== Methylenetetrahydrofolate reductase (VIT_15s0024g00070) in Vitis vinifera ==

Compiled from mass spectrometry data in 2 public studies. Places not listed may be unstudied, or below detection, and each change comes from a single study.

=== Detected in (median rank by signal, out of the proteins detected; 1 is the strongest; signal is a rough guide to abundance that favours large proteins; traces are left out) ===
berry mesocarp | no. 500 of 1400 (1 study)
berry skin (Vitis vinifera with Vitis berlandieri with Vitis riparia) | no. 430 of 1000 (1 study)
berry skin (Vitis vinifera with Vitis labrusca) | no. 480 of 820 (1 study)
berry skin | no. 560 of 1000 (1 study)

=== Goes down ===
post-veraison vs pre-veraison — berry mesocarp of Niagara Rosada grapevine — 1.7x (n=3)